gamma-Glutamylglutamic acid

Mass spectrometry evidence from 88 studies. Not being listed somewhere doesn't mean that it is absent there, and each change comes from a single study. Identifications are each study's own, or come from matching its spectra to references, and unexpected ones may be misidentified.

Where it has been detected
- blood plasma (Homo sapiens)	11 studies
- blood serum (Mus musculus)	8 studies
- lung (Mus musculus)	4 studies
- blood plasma (Mus musculus)	4 studies
- blood serum (Homo sapiens)	3 studies
- cecal contents (Mus musculus)	3 studies
- skeletal muscle (Bos taurus)	2 studies
- A549 cells (Homo sapiens)	2 studies
- feces (Homo sapiens)	2 studies
- kidney (Mus musculus)	2 studies
- retina (Mus musculus)	2 studies
- brain (Mus musculus)	2 studies
- hippocampus (Mus musculus)	2 studies
- right ventricle (Rattus norvegicus)	2 studies
- cultured cells (Amycolatopsis japonicum)	1 study
- whole plant (Arabidopsis thaliana)	1 study
- MDCK cells (Canis lupus familiaris)	1 study
- plant tissue (Coptis chinensis)	1 study
- latex (Hevea brasiliensis)	1 study
- RKO cells (Homo sapiens)	1 study
- A549 cells (Homo sapiens with Rickettsia parkeri)	1 study
- cord blood serum (Homo sapiens)	1 study
- blood serum (Homo sapiens with Plasmodium falciparum)	1 study
- liver (Homo sapiens)	1 study
- jejunum lumen (Homo sapiens)	1 study
- HK-2 cells (Homo sapiens)	1 study
- 786-O cells (Homo sapiens)	1 study
- 786-M1A cells (Homo sapiens)	1 study
- 786-M2A cells (Homo sapiens)	1 study
- intestinal lumen (Homo sapiens)	1 study
- stool (Homo sapiens)	1 study
- fallopian tube epithelial cells (Homo sapiens)	1 study
- ovarian cancer cells (Homo sapiens)	1 study
- red blood cells (Homo sapiens)	1 study
- T cells (Homo sapiens)	1 study
- IMR-90 cells (Homo sapiens)	1 study
- clear cell renal cell carcinoma (Homo sapiens)	1 study
- kidney (Homo sapiens)	1 study
- 143B cells (Homo sapiens)	1 study
- 143B cells (Homo sapiens with Saccharomyces cerevisiae)	1 study
- mesenteric lymph node (Mus musculus)	1 study
- small intestinal content (Mus musculus)	1 study
- placenta (Mus musculus)	1 study
- hindbrain (Mus musculus)	1 study
- cecal contents (Mus musculus with Clostridioides difficile)	1 study
- blood plasma (Mus musculus with Plasmodium chabaudi)	1 study
- podocytes (Mus musculus)	1 study
- hypothalamus (Mus musculus)	1 study
- medulla (Mus musculus)	1 study
- midbrain (Mus musculus)	1 study
- olfactory bulb (Mus musculus)	1 study
- pons (Mus musculus)	1 study
- thalamus (Mus musculus)	1 study
- basal ganglia (Mus musculus)	1 study
- cecum (Mus musculus with Escherichia coli)	1 study
- cecum (Mus musculus)	1 study
- tumor-infiltrating neutrophils (Mus musculus)	1 study
- Fh1fl/fl cells (Mus musculus)	1 study
- Fh1-/- cells (Mus musculus)	1 study
- kidney epithelial cells (Mus musculus)	1 study
- mesenchymal stem cells (Mus musculus)	1 study
- spleen B cells (Mus musculus)	1 study
- lung airways (Mus musculus)	1 study
- cecal contents (Mus musculus with Eggerthella lenta)	1 study
- large intestine contents (Mus musculus)	1 study
- large intestine contents (Mus musculus with Eggerthella lenta)	1 study
- small intestine contents (Mus musculus)	1 study
- small intestine contents (Mus musculus with Eggerthella lenta)	1 study
- cultured kidney cells (Mus musculus)	1 study
- heart (Mus musculus)	1 study
- colon contents (Mus musculus)	1 study
- colon mucosa (Mus musculus)	1 study
- cortex (Mus musculus)	1 study
- proximal small intestine contents (Mus musculus)	1 study
- mid small intestine contents (Mus musculus)	1 study
- distal small intestine contents (Mus musculus)	1 study
- spleen (Mus musculus)	1 study
- bronchoalveolar lavage fluid (Mus musculus)	1 study
- liver (Mus musculus)	1 study
- Pfa1 cells (Mus musculus)	1 study
- small cell lung cancer cells (Mus musculus)	1 study
- rumen fluid (Ovis aries)	1 study
- coral (Pavona decussata)	1 study
- cultured cells (Porphyromonas gingivalis)	1 study
- hippocampus (Rattus norvegicus)	1 study
- blood plasma (Rattus norvegicus)	1 study
- fruit core (Solanum lycopersicum)	1 study
- fruit endocarp (Solanum lycopersicum)	1 study
- leaf (Solanum lycopersicum)	1 study
- fruit locular tissue (Solanum lycopersicum)	1 study
- fruit mesocarp (Solanum lycopersicum)	1 study
- fruit placenta (Solanum lycopersicum)	1 study
- root (Solanum lycopersicum)	1 study
- seed (Solanum lycopersicum)	1 study
- seedling (Solanum lycopersicum)	1 study
- fruit skin (Solanum lycopersicum)	1 study
- stem (Solanum lycopersicum)	1 study
- tomato (Solanum lycopersicum)	1 study
- cultured cells (Synechococcus elongatus)	1 study
- feces (microbial community)	1 study
- feces (microbial community with Homo sapiens)	1 study

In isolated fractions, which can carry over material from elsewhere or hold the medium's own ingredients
- heart interstitial fluid, interstitial fluid (Mus musculus)	1 study
- kidney interstitial fluid, interstitial fluid (Mus musculus)	1 study
- liver interstitial fluid, interstitial fluid (Mus musculus)	1 study
- lung interstitial fluid, interstitial fluid (Mus musculus)	1 study
- mesenchymal stem cells, cytosol (Mus musculus)	1 study
- mesenchymal stem cells, mitochondria (Mus musculus)	1 study

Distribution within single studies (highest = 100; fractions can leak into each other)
- Mus musculus: kidney 100, lung 4, heart 1, liver 1
- Mus musculus: lung interstitial fluid interstitial fluid 100, kidney interstitial fluid interstitial fluid 75, liver interstitial fluid interstitial fluid 59, heart interstitial fluid interstitial fluid 11

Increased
- blood plasma of obese adults vs blood plasma of lean adults without neuropathy | obesity without neuropathy vs lean controls | 1.8-fold (n=43)
- blood plasma of obese adults vs blood plasma of lean adults without neuropathy | obese with neuropathy vs lean controls | 1.7-fold (n=43)
- serum of adult humans with gallstone disease vs serum of adult humans | gallstone disease with Liver-Gallbladder Damp-Heat syndrome vs healthy | 1.9-fold (n=28)
- luminal contents of the colon of C57BL/6 mice | amoxicillin vs vehicle | 4.5-fold (n=5)
- culture medium of Pfa1 mouse embryonic fibroblast cells | tamoxifen plus ferrostatin-1 vs tamoxifen alone (72 h) | 1.8-fold (n=5)
- differentiated mouse podocyte cell line cells | Tug1 knockdown vs pLKO control | 2.6-fold (n=3)
- cooked pectoralis profundus muscle of Black Angus cattle | pasture-finished vs grain-finished | 3.2-fold (n=18)

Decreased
- blood plasma of healthy adults with overweight or obesity | low-dose glucagon infusion 71 h vs before infusion | 2.9-fold (n=11)
- blood plasma of healthy adults with overweight or obesity | high-dose glucagon infusion 4 h vs before infusion | 1.6-fold (n=10)
- blood plasma of healthy adults with overweight or obesity | high-dose glucagon infusion 71 h vs before infusion | 6.9-fold (n=10)
- blood plasma of healthy adults with overweight or obesity | low-dose glucagon vs placebo, both at 71 h of infusion | 2.6-fold (n=10)
- blood plasma of healthy adults with overweight or obesity | high-dose glucagon vs placebo, both at 71 h of infusion | 6.4-fold (n=10)
- serum of adult male C57BL/6J mice | ozone vs air exposure, both on normal drinking water | 3.5-fold (n=8)
- serum of adult male C57BL/6J mice | antibiotic cocktail vs normal drinking water, both exposed to air | 2.2-fold (n=7)
- serum of children | Plasmodium falciparum malaria vs before infection | 2.1-fold (n=99)
- serum of patients tested for SARS-CoV-2 | asymptomatic COVID-19 vs SARS-CoV-2 negative | 2.7-fold (n=7)
- serum of patients tested for SARS-CoV-2 | mild COVID-19 vs SARS-CoV-2 negative | 3.6-fold (n=17)
- serum of patients tested for SARS-CoV-2 | moderate COVID-19 vs SARS-CoV-2 negative | 1.9-fold (n=15)
- lungs of 10-week-old female db/db mice vs lungs of 10-week-old female WT C57BL/6J mice | db/db vs WT, both exposed to room air | 1.8-fold (n=8)
- lung tissue of adult male C57BL/6J mice | antibiotics vs control water, both in air | 2.1-fold (n=7)
- canine MDCK kidney cells | Exoc5 knockdown vs control | 12-fold (n=6)
- bone marrow mesenchymal stem cells from mouse, commercially obtained, cultured | hypoxia vs normoxia | 1.6-fold (n=4)
- cytosolic fraction of mouse bone marrow mesenchymal stem cells, cultured | hypoxia vs normoxia | 2-fold (n=4)
- culture medium of Pfa1 mouse embryonic fibroblast cells | tamoxifen-induced GPX4 knockout (72 h) vs untreated | 1.7-fold (n=5)

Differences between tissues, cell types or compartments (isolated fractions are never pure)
- Mus musculus | kidney vs heart | 96-fold higher (n=8)
- Mus musculus interstitial fluid | kidney vs heart interstitial fluid | 5-fold higher (n=8)
- Mus musculus interstitial fluid | liver vs heart interstitial fluid | 3.2-fold higher (n=8)
- Mus musculus | lung vs heart | 4.9-fold higher (n=7)
- Mus musculus interstitial fluid | lung vs heart interstitial fluid | 12-fold higher (n=8)